Title: FAM156A – Protein FAM156A/FAM156B in Homo sapiens [Q8NDB6]

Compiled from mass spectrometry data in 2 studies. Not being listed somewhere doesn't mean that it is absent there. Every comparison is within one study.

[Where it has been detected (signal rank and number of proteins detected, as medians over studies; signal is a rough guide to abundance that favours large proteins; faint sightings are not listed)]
2-cell embryo | rank 3000 of 6100 (1 study)
germinal vesicle oocytes | rank 3400 of 6000 (1 study)

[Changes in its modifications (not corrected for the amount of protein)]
S11 phosphorylation (Q8NDB6): human pluripotent stem cells differentiating into cerebral organoids; 4 days vs 0 min of differentiation: 1.4x higher (n=4)
S11 phosphorylation (Q8NDB6): human pluripotent stem cells differentiating into cerebral organoids; 8 days vs 0 min of differentiation: 1.5x higher (n=4)